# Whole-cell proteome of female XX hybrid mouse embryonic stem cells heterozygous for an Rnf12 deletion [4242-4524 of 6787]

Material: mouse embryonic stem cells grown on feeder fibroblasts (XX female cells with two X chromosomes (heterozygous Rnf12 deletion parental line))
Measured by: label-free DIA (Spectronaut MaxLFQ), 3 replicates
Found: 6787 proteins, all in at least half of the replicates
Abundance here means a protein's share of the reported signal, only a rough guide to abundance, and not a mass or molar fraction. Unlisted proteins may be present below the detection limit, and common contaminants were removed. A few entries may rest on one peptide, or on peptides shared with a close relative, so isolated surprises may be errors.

4242. Shroom3 – Protein Shroom3 | 4.9 ppm
4243. Bet1 – BET1 homolog | 4.9 ppm
4244. Vps13a – Intermembrane lipid transfer protein VPS13A | 4.9 ppm
4245. Prpf18 – Pre-mRNA-splicing factor 18 | 4.9 ppm
4246. Cops7b – COP9 signalosome complex subunit 7b | 4.9 ppm
4247. Etnk1 – Ethanolamine kinase 1 | 4.9 ppm
4248. Sccpdh – Saccharopine dehydrogenase-like oxidoreductase | 4.9 ppm
4249. Txndc17 – Thioredoxin domain-containing protein 17 | 4.9 ppm
4250. Slc12a4 – Solute carrier family 12 member 4 | 4.8 ppm
4251. Bcl2l1 – Bcl-2-like protein 1 | 4.8 ppm
4252. Foxk1 – Forkhead box protein K1 | 4.8 ppm
4253. Ireb2 – Iron-responsive element-binding protein 2 | 4.8 ppm
4254. Vcpip1 – Deubiquitinating protein VCPIP1 | 4.8 ppm
4255. Med8 – Mediator of RNA polymerase II transcription subunit 8 | 4.8 ppm
4256. Rnf181 – E3 ubiquitin-protein ligase RNF181 | 4.8 ppm
4257. Hscb – Iron-sulfur cluster co-chaperone protein HscB | 4.8 ppm
4258. Fstl1 – Follistatin-related protein 1 | 4.8 ppm
4259. Ngfr – Tumor necrosis factor receptor superfamily member 16 | 4.8 ppm
4260. Pex1 – Peroxisomal ATPase PEX1 | 4.8 ppm
4261. Osbpl11 – Oxysterol-binding protein-related protein 11 | 4.8 ppm
4262. Scarb1 – Scavenger receptor class B member 1 | 4.8 ppm
4263. Rarg – Retinoic acid receptor gamma | 4.8 ppm
4264. B3galt6 – Beta-1,3-galactosyltransferase 6 | 4.8 ppm
4265. Vps45 – Vacuolar protein sorting-associated protein 45 | 4.8 ppm
4266. Anapc16 – Anaphase-promoting complex subunit 16 | 4.8 ppm
4267. Rbfa – Putative ribosome-binding factor A, mitochondrial | 4.8 ppm
4268. Magi1 – Membrane-associated guanylate kinase, WW and PDZ domain-containing protein 1 | 4.8 ppm
4269. Rmi1 – RecQ-mediated genome instability protein 1 | 4.8 ppm
4270. Tfb2m – Dimethyladenosine transferase 2, mitochondrial | 4.8 ppm
4271. Naxd – ATP-dependent (S)-NAD(P)H-hydrate dehydratase | 4.8 ppm
4272. Znf609 – Zinc finger protein 609 | 4.8 ppm
4273. Vac14 – Protein VAC14 homolog | 4.8 ppm
4274. Tmbim6 – Bax inhibitor 1 | 4.8 ppm
4275. Rps29 – Small ribosomal subunit protein uS14 | 4.8 ppm
4276. Smtnl2 – Smoothelin-like protein 2 | 4.8 ppm
4277. Rab8b – Ras-related protein Rab-8B | 4.8 ppm
4278. Odc1 – Ornithine decarboxylase | 4.8 ppm
4279. Cdc42ep4 – Cdc42 effector protein 4 | 4.8 ppm
4280. Cd109 – CD109 antigen | 4.7 ppm
4281. Man1a2 – Mannosyl-oligosaccharide 1,2-alpha-mannosidase IB | 4.7 ppm
4282. Relch – Isoform of Q148V7, RAB11-binding protein RELCH | 4.7 ppm
4283. Pus10 – tRNA pseudouridine synthase Pus10 | 4.7 ppm
4284. Kti12 – Protein KTI12 homolog | 4.7 ppm, detected in 2 of 3
4285. Elavl2 – ELAV-like protein 2 | 4.7 ppm
4286. Ppp6r1 – Serine/threonine-protein phosphatase 6 regulatory subunit 1 | 4.7 ppm
4287. Mtch1 – Mitochondrial carrier homolog 1 | 4.7 ppm
4288. Clk3 – Dual specificity protein kinase CLK3 | 4.7 ppm
4289. Usf1 – Upstream stimulatory factor 1 | 4.7 ppm
4290. Ankrd13a – Ankyrin repeat domain-containing protein 13A | 4.7 ppm
4291. Wdr4 – tRNA (guanine-N(7)-)-methyltransferase non-catalytic subunit WDR4 | 4.7 ppm
4292. Ccnb2 – G2/mitotic-specific cyclin-B2 | 4.7 ppm
4293. Ap3b2 – AP-3 complex subunit beta-2 | 4.7 ppm
4294. Spg21 – Maspardin | 4.7 ppm
4295. Adam10 – Disintegrin and metalloproteinase domain-containing protein 10 | 4.7 ppm
4296. Pikfyve – 1-phosphatidylinositol 3-phosphate 5-kinase | 4.7 ppm
4297. Jade3 – Protein Jade-3 | 4.7 ppm
4298. Actr10 – Actin-related protein 10 | 4.7 ppm
4299. Bag4 – BAG family molecular chaperone regulator 4 | 4.7 ppm
4300. Znf516 – Zinc finger protein 516 | 4.7 ppm
4301. Slc23a2 – Solute carrier family 23 member 2 | 4.7 ppm
4302. Mterf3 – Transcription termination factor 3, mitochondrial | 4.7 ppm
4303. Aven – Cell death regulator Aven | 4.7 ppm
4304. Ptpmt1 – Phosphatidylglycerophosphatase and protein-tyrosine phosphatase 1 | 4.7 ppm
4305. E2f4 – Transcription factor E2F4 | 4.7 ppm
4306. Ist1 – IST1 homolog | 4.7 ppm
4307. Lsr – Lipolysis-stimulated lipoprotein receptor | 4.7 ppm
4308. Nptx2 – Neuronal pentraxin-2 | 4.7 ppm
4309. Mrpl32 – Large ribosomal subunit protein bL32m | 4.6 ppm
4310. Phf20 – PHD finger protein 20 | 4.6 ppm
4311. Mterf4 – Transcription termination factor 4, mitochondrial | 4.6 ppm
4312. Ccne1 – G1/S-specific cyclin-E1 | 4.6 ppm
4313. 2410002F23Rik – RIKEN cDNA 2410002F23 gene | 4.6 ppm
4314. Mbip – MAP3K12-binding inhibitory protein 1 | 4.6 ppm
4315. Cep97 – Centrosomal protein of 97 kDa | 4.6 ppm
4316. Fndc3a – Fibronectin type-III domain-containing protein 3A | 4.6 ppm
4317. Inpp5d – Phosphatidylinositol 3,4,5-trisphosphate 5-phosphatase 1 | 4.6 ppm, detected in 2 of 3
4318. Prkcd – Protein kinase C delta type | 4.6 ppm
4319. Fam234a – Protein FAM234A | 4.6 ppm
4320. Calcoco1 – Calcium-binding and coiled-coil domain-containing protein 1 | 4.6 ppm
4321. Rnaseh2b – Ribonuclease H2 subunit B | 4.6 ppm
4322. Mindy3 – Ubiquitin carboxyl-terminal hydrolase MINDY-3 | 4.6 ppm
4323. Hsd17b7 – 3-keto-steroid reductase/17-beta-hydroxysteroid dehydrogenase 7 | 4.6 ppm
4324. Ttc33 – Tetratricopeptide repeat protein 33 | 4.6 ppm
4325. Mief1 – Mitochondrial dynamics protein MID51 | 4.6 ppm
4326. Ephb4 – Ephrin type-B receptor 4 | 4.5 ppm
4327. Tmf1 – TATA element modulatory factor | 4.5 ppm
4328. Ece1 – Endothelin-converting enzyme 1 | 4.5 ppm
4329. Dot1l – Histone-lysine N-methyltransferase, H3 lysine-79 specific | 4.5 ppm
4330. Carmil1 – F-actin-uncapping protein LRRC16A | 4.5 ppm
4331. Map3k7 – Mitogen-activated protein kinase kinase kinase 7 | 4.5 ppm
4332. Trmt11 – Isoform of Q9CWH5, tRNA (guanine(10)-N2)-methyltransferase homolog | 4.5 ppm
4333. Ggt1 – Glutathione hydrolase 1 proenzyme | 4.5 ppm
4334. Kansl2 – KAT8 regulatory NSL complex subunit 2 | 4.5 ppm
4335. Ogfod1 – Prolyl 3-hydroxylase OGFOD1 | 4.5 ppm
4336. Phpt1 – 14 kDa phosphohistidine phosphatase | 4.5 ppm
4337. Lipt1 – Lipoyl amidotransferase LIPT1, mitochondrial | 4.5 ppm
4338. Znf638 – Zinc finger protein 638 | 4.5 ppm
4339. Hspa4l – Heat shock 70 kDa protein 4L | 4.5 ppm
4340. Yipf6 – Protein YIPF6 | 4.5 ppm
4341. Ivns1abp – Influenza virus NS1A-binding protein homolog | 4.5 ppm
4342. N4bp3 – NEDD4-binding protein 3 | 4.5 ppm
4343. Klf2 – Krueppel-like factor 2 | 4.5 ppm
4344. Ptrhd1 – Putative peptidyl-tRNA hydrolase PTRHD1 | 4.5 ppm
4345. Tada3 – Transcriptional adapter 3 | 4.5 ppm
4346. Acox1 – Peroxisomal acyl-coenzyme A oxidase 1 | 4.5 ppm
4347. Plch1 – 1-phosphatidylinositol 4,5-bisphosphate phosphodiesterase eta-1 | 4.5 ppm
4348. Utp23 – rRNA-processing protein UTP23 homolog | 4.5 ppm
4349. Oard1 – ADP-ribose glycohydrolase OARD1 | 4.4 ppm
4350. Exoc7 – Exocyst complex component 7 | 4.4 ppm
4351. Sirt6 – NAD-dependent protein deacylase sirtuin-6 | 4.4 ppm
4352. Hltf – Helicase-like transcription factor | 4.4 ppm
4353. Chmp6 – Charged multivesicular body protein 6 | 4.4 ppm
4354. Aak1 – AP2-associated protein kinase 1 | 4.4 ppm
4355. Smg6 – Telomerase-binding protein EST1A | 4.4 ppm
4356. Trub1 – Pseudouridylate synthase TRUB1 | 4.4 ppm
4357. Hsbp1 – Heat shock factor-binding protein 1 | 4.4 ppm
4358. Slc20a2 – Sodium-dependent phosphate transporter 2 | 4.4 ppm
4359. Ciao2b – Cytosolic iron-sulfur assembly component 2B | 4.4 ppm
4360. Aup1 – Lipid droplet-regulating VLDL assembly factor AUP1 | 4.4 ppm
4361. Slc33a1 – Acetyl-coenzyme A transporter 1 | 4.4 ppm
4362. Maz – Myc-associated zinc finger protein | 4.4 ppm
4363. Col5a1 – Collagen alpha-1(V) chain | 4.4 ppm
4364. Polb – DNA polymerase beta | 4.4 ppm
4365. Fut8 – Alpha-(1,6)-fucosyltransferase | 4.4 ppm
4366. Prxl2a – Peroxiredoxin-like 2A | 4.4 ppm
4367. Zfp809 – Zinc finger protein 809 | 4.4 ppm
4368. Vps41 – Vacuolar protein sorting-associated protein 41 homolog | 4.4 ppm
4369. Atp2a3 – Sarcoplasmic/endoplasmic reticulum calcium ATPase 3 | 4.4 ppm
4370. Cog2 – Conserved oligomeric Golgi complex subunit 2 | 4.4 ppm
4371. Piezo1 – Isoform of E2JF22, Piezo-type mechanosensitive ion channel component | 4.4 ppm
4372. Taf1b – TATA box-binding protein-associated factor RNA polymerase I subunit B | 4.4 ppm
4373. Rhog – Rho-related GTP-binding protein RhoG | 4.3 ppm
4374. Gtpbp3 – 5-taurinomethyluridine-[tRNA] synthase subunit GTPB3, mitochondrial | 4.3 ppm
4375. Agpat4 – 1-acyl-sn-glycerol-3-phosphate acyltransferase delta | 4.3 ppm
4376. Smim12 – Small integral membrane protein 12 | 4.3 ppm
4377. Dnajc1 – DnaJ homolog subfamily C member 1 | 4.3 ppm
4378. Stim2 – Stromal interaction molecule 2 | 4.3 ppm
4379. Mettl1 – tRNA (guanine-N(7)-)-methyltransferase | 4.3 ppm
4380. Cers2 – Ceramide synthase 2 | 4.3 ppm
4381. Zrsr2 – U2 small nuclear ribonucleoprotein auxiliary factor 35 kDa subunit-related protein 2 | 4.3 ppm
4382. Urm1 – Ubiquitin-related modifier 1 | 4.3 ppm
4383. Gm21293 – Predicted gene, 21293 | 4.3 ppm
4384. Ggct – Gamma-glutamylcyclotransferase | 4.3 ppm
4385. Aldh1b1 – Aldehyde dehydrogenase X, mitochondrial | 4.3 ppm
4386. Natd1 – Protein NATD1 | 4.3 ppm
4387. Chka – Choline kinase alpha | 4.3 ppm
4388. Eps8 – Epidermal growth factor receptor kinase substrate 8 | 4.3 ppm
4389. Ncdn – Neurochondrin | 4.3 ppm
4390. Kifbp – KIF-binding protein | 4.3 ppm
4391. Mpc2 – Mitochondrial pyruvate carrier 2 | 4.3 ppm
4392. Gprasp2 – G-protein coupled receptor-associated sorting protein 2 | 4.3 ppm
4393. Gpc1 – Glypican-1 | 4.3 ppm
4394. Eif4enif1 – Eukaryotic translation initiation factor 4E transporter | 4.3 ppm
4395. Alas1 – 5-aminolevulinate synthase, non-specific, mitochondrial | 4.3 ppm
4396. Ttc39b – Tetratricopeptide repeat protein 39B | 4.2 ppm
4397. Ppm1b – Isoform of P36993, protein-serine/threonine phosphatase | 4.2 ppm
4398. Kat8 – Histone acetyltransferase KAT8 | 4.2 ppm
4399. Thg1l – Probable tRNA(His) guanylyltransferase | 4.2 ppm
4400. Sp1 – Transcription factor Sp1 | 4.2 ppm
4401. Jmjd8 – JmjC domain-containing protein 8 | 4.2 ppm
4402. Polr3d – DNA-directed RNA polymerase III subunit RPC4 | 4.2 ppm
4403. Mrps12 – Small ribosomal subunit protein uS12m | 4.2 ppm
4404. Rbms1 – RNA-binding motif, single-stranded-interacting protein 1 | 4.2 ppm
4405. Lsm1 – U6 snRNA-associated Sm-like protein LSm1 | 4.2 ppm
4406. Pdcd7 – Programmed cell death protein 7 | 4.2 ppm
4407. Cdc26 – Anaphase-promoting complex subunit CDC26 | 4.2 ppm
4408. Ddx19a – ATP-dependent RNA helicase DDX19A | 4.2 ppm
4409. Wdr6 – tRNA (34-2'-O)-methyltransferase regulator WDR6 | 4.2 ppm
4410. Amfr – E3 ubiquitin-protein ligase AMFR | 4.2 ppm
4411. Gopc – Golgi-associated PDZ and coiled-coil motif-containing protein | 4.2 ppm
4412. Fbxw8 – F-box/WD repeat-containing protein 8 | 4.2 ppm
4413. Ndufv3 – Isoform of Q8BK30, NADH dehydrogenase [ubiquinone] flavoprotein 3, mitochondrial | 4.2 ppm
4414. Cox19 – Cytochrome c oxidase assembly protein COX19 | 4.2 ppm
4415. Htatip2 – Protein HTATIP2 | 4.2 ppm
4416. Lrrc8a – Volume-regulated anion channel subunit LRRC8A | 4.2 ppm
4417. Dhcr7 – 7-dehydrocholesterol reductase | 4.2 ppm
4418. Cep192 – Centrosomal protein 192 | 4.1 ppm
4419. Brcc3 – Lys-63-specific deubiquitinase BRCC36 | 4.1 ppm
4420. Ube2g2 – Ubiquitin-conjugating enzyme E2 G2 | 4.1 ppm
4421. Rint1 – RAD50-interacting protein 1 | 4.1 ppm
4422. Med20 – Mediator of RNA polymerase II transcription subunit 20 | 4.1 ppm
4423. Ing2 – Inhibitor of growth protein 2 | 4.1 ppm
4424. Atg3 – Ubiquitin-like-conjugating enzyme ATG3 | 4.1 ppm
4425. Ifrd2 – Interferon-related developmental regulator 2 | 4.1 ppm
4426. Thyn1 – Thymocyte nuclear protein 1 | 4.1 ppm
4427. Castor1 – Cytosolic arginine sensor for mTORC1 subunit 1 | 4.1 ppm
4428. Mcrip2 – MAPK regulated corepressor interacting protein 2 | 4.1 ppm
4429. Cert1 – Ceramide transfer protein | 4.1 ppm
4430. Smtn – Smoothelin | 4.1 ppm
4431. Scamp4 – Secretory carrier-associated membrane protein 4 | 4.1 ppm
4432. Cdk8 – Cyclin-dependent kinase 8 | 4.1 ppm
4433. Slc25a33 – Solute carrier family 25 member 33 | 4.1 ppm
4434. Mcee – Methylmalonyl-CoA epimerase, mitochondrial | 4.1 ppm
4435. Ess2 – Isoform of O70279, Splicing factor ESS-2 homolog | 4.1 ppm
4436. Epn1 – Epsin-1 | 4.1 ppm
4437. Gm56451 – Predicted gene, 56451 | 4.1 ppm
4438. Tgif1 – Homeobox protein TGIF1 | 4.1 ppm
4439. Dusp12 – Dual specificity protein phosphatase 12 | 4 ppm
4440. Pnpla8 – Calcium-independent phospholipase A2-gamma | 4 ppm
4441. Gbx2 – Homeobox protein GBX-2 | 4 ppm
4442. Eif2ak2 – Interferon-induced, double-stranded RNA-activated protein kinase | 4 ppm
4443. Pdk2 – [Pyruvate dehydrogenase (acetyl-transferring)] kinase isozyme 2, mitochondrial | 4 ppm
4444. Notch2 – Neurogenic locus notch homolog protein 2 | 4 ppm
4445. Znf687 – Zinc finger protein 687 | 4 ppm
4446. Coq3 – Ubiquinone biosynthesis O-methyltransferase, mitochondrial | 4 ppm
4447. Cc2d1a – Coiled-coil and C2 domain-containing protein 1A | 4 ppm
4448. Prmt6 – Protein arginine N-methyltransferase 6 | 4 ppm
4449. Q1RMK2 – (Bos taurus) IGHM protein | 4 ppm
4450. Tmem205 – Transmembrane protein 205 | 4 ppm
4451. Vps28 – Vacuolar protein sorting-associated protein 28 homolog | 4 ppm
4452. Tmem201 – Transmembrane protein 201 | 4 ppm
4453. Sfmbt2 – Scm-like with four MBT domains protein 2 | 4 ppm
4454. Cd38 – ADP-ribosyl cyclase/cyclic ADP-ribose hydrolase 1 | 4 ppm
4455. Arih2 – E3 ubiquitin-protein ligase ARIH2 | 4 ppm
4456. Eif2ak3 – Eukaryotic translation initiation factor 2-alpha kinase 3 | 4 ppm
4457. Lcmt1 – Leucine carboxyl methyltransferase 1 | 4 ppm
4458. Caap1 – Caspase activity and apoptosis inhibitor 1 | 4 ppm
4459. Lrrc57 – Leucine-rich repeat-containing protein 57 | 4 ppm
4460. Zfp36l1 – mRNA decay activator protein ZFP36L1 | 4 ppm
4461. Tdp1 – Tyrosyl-DNA phosphodiesterase 1 | 4 ppm
4462. Agap3 – Arf-GAP with GTPase, ANK repeat and PH domain-containing protein 3 | 4 ppm
4463. Tacc1 – Transforming acidic coiled-coil-containing protein 1 | 4 ppm
4464. Ndrg2 – Protein NDRG2 | 4 ppm
4465. Kif18a – Kinesin-like protein KIF18A | 4 ppm
4466. Mettl13 – eEF1A lysine and N-terminal methyltransferase | 4 ppm
4467. Galnt1 – Polypeptide N-acetylgalactosaminyltransferase 1 | 4 ppm
4468. Rbm24/Rbm38 – RNA-binding protein 24 | 4 ppm
4469. Malsu1 – Mitochondrial assembly of ribosomal large subunit protein 1 | 4 ppm
4470. Rpp25l – Ribonuclease P protein subunit p25-like protein | 4 ppm
4471. Zfc3h1 – Zinc finger, C3H1-type-containing | 4 ppm
4472. Aldh5a1 – Succinate-semialdehyde dehydrogenase, mitochondrial | 4 ppm
4473. Ccdc43 – Coiled-coil domain-containing protein 43 | 4 ppm
4474. Wac – WW domain-containing adapter protein with coiled-coil | 4 ppm
4475. Upf2 – Regulator of nonsense transcripts 2 | 4 ppm
4476. Rtn4ip1 – NAD(P)H oxidoreductase RTN4IP1, mitochondrial | 4 ppm
4477. Clcc1 – Chloride channel CLIC-like protein 1 | 4 ppm
4478. Wrap53 – Telomerase Cajal body protein 1 | 4 ppm
4479. Yipf5 – Protein YIPF5 | 4 ppm
4480. Dpy19l1 – Protein C-mannosyl-transferase DPY19L1 | 4 ppm
4481. Tmem192 – Transmembrane protein 192 | 4 ppm
4482. Armcx4 – Armadillo repeat-containing, X-linked 4 | 3.9 ppm
4483. Opa3 – Optic atrophy 3 protein homolog | 3.9 ppm
4484. Nmnat1 – Nicotinamide/nicotinic acid mononucleotide adenylyltransferase 1 | 3.9 ppm
4485. Haus8 – HAUS augmin-like complex subunit 8 | 3.9 ppm
4486. Scml2 – Isoform of B1AVB3, Scm polycomb group protein-like 2 | 3.9 ppm
4487. Plcg1 – 1-phosphatidylinositol 4,5-bisphosphate phosphodiesterase gamma-1 | 3.9 ppm
4488. Pex3 – Peroxisomal biogenesis factor 3 | 3.9 ppm
4489. Ascc2 – Activating signal cointegrator 1 complex subunit 2 | 3.9 ppm
4490. Zng1 – Zinc-regulated GTPase metalloprotein activator 1 | 3.9 ppm
4491. Cnp – 2',3'-cyclic-nucleotide 3'-phosphodiesterase | 3.9 ppm
4492. Tgoln1 – Trans-Golgi network integral membrane protein 1 | 3.9 ppm
4493. Rnpep – Aminopeptidase B | 3.9 ppm
4494. Klf13 – Krueppel-like factor 13 | 3.9 ppm
4495. Adarb1 – Double-stranded RNA-specific editase 1 | 3.9 ppm
4496. Dctn3 – Dynactin subunit 3 | 3.9 ppm
4497. Stx3 – Syntaxin-3 | 3.9 ppm
4498. Aar2 – Protein AAR2 homolog | 3.9 ppm
4499. Rnaset2a/Rnaset2b – Ribonuclease T2-A | 3.9 ppm
4500. Sra1 – Steroid receptor RNA activator 1 | 3.9 ppm
4501. Prmt7 – Protein arginine N-methyltransferase 7 | 3.9 ppm
4502. Grcc10 – Protein C10 | 3.9 ppm
4503. Mocs3 – Adenylyltransferase and sulfurtransferase MOCS3 | 3.9 ppm
4504. Psenen – Gamma-secretase subunit PEN-2 | 3.9 ppm
4505. Pole4 – DNA polymerase epsilon subunit 4 | 3.9 ppm
4506. Irgm1 – Immunity-related GTPase family M protein 1 | 3.9 ppm
4507. Gm50478 – Predicted gene, 50478 | 3.8 ppm
4508. Golph3 – Golgi phosphoprotein 3 | 3.8 ppm
4509. Ranbp10 – Ran-binding protein 10 | 3.8 ppm
4510. Ilkap – Integrin-linked kinase-associated serine/threonine phosphatase 2C | 3.8 ppm
4511. Ythdc2 – 3'-5' RNA helicase YTHDC2 | 3.8 ppm
4512. Exoc8 – Exocyst complex component 8 | 3.8 ppm
4513. Aff1 – AF4/FMR2 family member 1 | 3.8 ppm
4514. Agpat2 – 1-acyl-sn-glycerol-3-phosphate acyltransferase beta | 3.8 ppm
4515. Mras – Ras-related protein M-Ras | 3.8 ppm
4516. Cdk6 – Cyclin-dependent kinase 6 | 3.8 ppm
4517. Smap2 – Stromal membrane-associated protein 2 | 3.8 ppm
4518. Nav1 – Neuron navigator 1 | 3.8 ppm
4519. Dctd – Deoxycytidylate deaminase | 3.8 ppm
4520. Nf2 – Merlin | 3.8 ppm
4521. Zc3h7b – Zinc finger CCCH type-containing 7B | 3.8 ppm
4522. Snf8 – Vacuolar-sorting protein SNF8 | 3.8 ppm
4523. Rnf213 – E3 ubiquitin-protein ligase RNF213 | 3.8 ppm
4524. Prkaca – cAMP-dependent protein kinase catalytic subunit alpha | 3.8 ppm